IBR5 – Protein-tyrosine-phosphatase IBR5 in Arabidopsis thaliana [Q84JU4]

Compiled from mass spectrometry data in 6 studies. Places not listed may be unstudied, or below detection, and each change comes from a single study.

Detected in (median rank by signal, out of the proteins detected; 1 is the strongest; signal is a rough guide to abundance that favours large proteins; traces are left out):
  mature pollen	no. 960 of 3700 (1 study)
  cell suspension culture	no. 1600 of 4800 (1 study)
  whole plant	no. 3900 of 8500 (2 studies, 3500 to 4300)

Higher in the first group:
  leaves of 28-day-old Arabidopsis thaliana plants | pNHP1 line vs wild type | quantified only in pNHP1 (n=3)
  leaves of 28-day-old Arabidopsis thaliana plants | pNHP2 line vs wild type | quantified only in pNHP2 (n=3)
  Arabidopsis thaliana plants | nitrogen starvation vs control with nitrogen, in atg7 knockout | 18-fold (n=4)
  Arabidopsis thaliana plants | nitrogen starvation vs control with nitrogen, in atg8 nine-gene mutant | 1.6-fold (n=4)

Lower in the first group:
  Arabidopsis thaliana Col-0 plants | nitrogen starvation vs control with nitrogen | 2.2-fold (n=4)

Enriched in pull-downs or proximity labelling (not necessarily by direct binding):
  anti-GFP pull-downs from leaves of adult Arabidopsis thaliana plants inoculated with Pseudomonas syringae pv. tomato DC3000 (HopZ1a) | YFP-RH3 pull-down vs untransformed control, Pst DC3000 (HopZ1a) inoculated | quantified only in RH3 HopZ1a (n=3)